Title: GPI alpha-1,6-mannosyltransferase 2 (PIGV) in Homo sapiens

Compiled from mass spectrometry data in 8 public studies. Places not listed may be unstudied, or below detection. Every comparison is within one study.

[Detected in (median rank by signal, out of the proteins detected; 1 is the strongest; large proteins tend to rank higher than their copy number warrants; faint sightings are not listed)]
- IMR-90 cells [no. 3400 of 8500 (1 study)]
- sperm [no. 3400 of 6300 (2 studies, 2800 to 3900)]

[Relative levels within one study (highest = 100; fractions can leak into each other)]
- HCC70 cells 100, MCF7 cells 55, LCC2 cells 52, HCC1937 cells 40, down to HCC1187 cells 25
- SUM149PT cells 100, BT-20 cells 71, HCC38 cells 65, MDA-MB-157 cells 65, down to CAL-51 cells 34
- MOLT-13 cells 100, TALL-104 cells 83, CCRF-SB cells 33, COG-LL-355h cells 33, down to P30-OHKUBO cells 7

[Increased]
- day 2 vs day 0 of neuronal differentiation [H9 human embryonic stem cells differentiating into induced neurons by NGN2 induction]: 1.6x (n=2)
- day 4 vs day 0 of neuronal differentiation [H9 human embryonic stem cells differentiating into induced neurons by NGN2 induction]: 1.6x (n=2)
- day 6 vs day 0 of neuronal differentiation [H9 human embryonic stem cells differentiating into induced neurons by NGN2 induction]: 1.5x (n=2)
- day 8 vs day 0 of neuronal differentiation [H9 human embryonic stem cells differentiating into induced neurons by NGN2 induction]: 1.5x (n=2)
- day 10 vs day 0 of neuronal differentiation [H9 human embryonic stem cells differentiating into induced neurons by NGN2 induction]: 1.4x (n=2)
- 10 µM TCBPS vs DMSO (8 days) [in vitro differentiated human SGBS adipocytes]: 1.8x (n=4)

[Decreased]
- hepatocellular carcinoma tumor vs adjacent non-tumor tissue [liver tissue from patients with hepatocellular carcinoma]: 1.6x (n=124)
- 10 µM TBBPA vs DMSO (8 days) [in vitro differentiated human SGBS adipocytes]: 3.4x (n=4)
- 10 µM TCBPA vs DMSO (8 days) [in vitro differentiated human SGBS adipocytes]: 2.2x (n=4)